Title: Trim41 – E3 ubiquitin-protein ligase TRIM41 in Mus musculus [Q5NCC3]

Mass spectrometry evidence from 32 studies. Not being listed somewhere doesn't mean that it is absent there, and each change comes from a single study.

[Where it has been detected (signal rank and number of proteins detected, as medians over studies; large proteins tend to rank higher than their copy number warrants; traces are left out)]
MIN6 cells  no. 2500 of 8300 (1 study)
cardiac outflow tract  no. 2300 of 6200 (1 study)
Th17 cells  no. 3000 of 6000 (1 study)
spermatocytes  no. 3700 of 7000 (1 study)
naive CD4+ T cells  no. 3000 of 4500 (1 study)
pancreas  no. 4000 of 7400 (2 studies, 3100 to 4900)
round spermatids  no. 3900 of 7000 (1 study)
spermatogonia  no. 4000 of 7300 (1 study)
embryonic stem cells  no. 4000 of 7200 (3 studies, 1600 to 4300)
pancreatic islets  no. 3700 of 5900 (1 study)
testis  no. 4600 of 8400 (3 studies, 4200 to 7100)
microglia  no. 4300 of 7400 (1 study)
bone marrow-derived macrophages  no. 4600 of 8000 (2 studies, 3700 to 5500)
spinal cord macrophages  no. 4800 of 8400 (1 study)
glomeruli  no. 5200 of 9700 (1 study)
E0771 cells  no. 4200 of 6000 (1 study)
somites  no. 5100 of 7800 (1 study)
posterior presomitic mesoderm  no. 5100 of 7800 (1 study)
anterior presomitic mesoderm  no. 5100 of 7800 (1 study)
blood progenitor cells  no. 5800 of 8300 (1 study)
hepatoma cells  no. 5900 of 8600 (1 study)
striatum  no. 6100 of 8800 (1 study)

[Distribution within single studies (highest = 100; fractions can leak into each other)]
fractions of neural stem cells: nucleus 100, whole 51, cytosol 40

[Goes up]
72 h vs 0 h, in mouse embryonic stem cell-derived gastruloids: 1.6x (n=3)
Ndufs4 knockout vs non-targeting control, in allograft tumors of mouse melanoma cells grown in C57BL/6 mice: 1.3x (n=4)

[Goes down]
4 weeks vs 1 week of age, in liver of C57BL/6J mice: 3.4x (n=10)
IgE and IL-4 vs untreated, in cultured primary mouse mast cells: 1.9x (n=4)
NHWD870 (4 mg/kg, 3 weeks) vs untreated, in testis of six-week-old male C57 mice: 1.3x (n=3)

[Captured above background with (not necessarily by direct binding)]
APEX2-CDK3 proximity labeling vs control AAV, in biotin-phenol proximity-labeled streptavidin pull-downs from AAV-infected primary mouse cortical neurons: 4x (n=3)
Homer1 intrabody-TurboID vs control TurboID, in biotinylated proteins captured from hippocampal CA1 pyramidal neurons of mice: quantified only in Homer1-TurboID (n=4)

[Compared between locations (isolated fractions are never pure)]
nucleus vs whole cell input, in mouse neural stem cells: 2x higher (n=4)
nucleus vs cytosol, in mouse neural stem cells: 2.4x higher (n=4)

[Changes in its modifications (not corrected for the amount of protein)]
S447 phosphorylation (Q5NCC3): HBSS starvation (1 h) vs fed DMEM, in ULK1-re-expressing cells, in ULK1/ULK2 double knockout mouse embryonic fibroblasts: 2x higher (n=5)